Title: Elf1 (E74 like ETS transcription factor 1) in Rattus norvegicus [G3V9V2]

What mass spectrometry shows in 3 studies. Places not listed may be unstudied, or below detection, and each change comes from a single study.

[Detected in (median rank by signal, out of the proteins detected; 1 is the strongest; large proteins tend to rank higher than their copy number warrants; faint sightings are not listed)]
  thymus  no. 2000 of 3800 (1 study)
  NR8383 cells  no. 4200 of 6000 (1 study)

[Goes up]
  3D spheroid culture vs 2D monolayer culture [primary cells from DMBA-induced mammary tumours of female Wistar rats, expanded in culture]: 3.9× (n=5)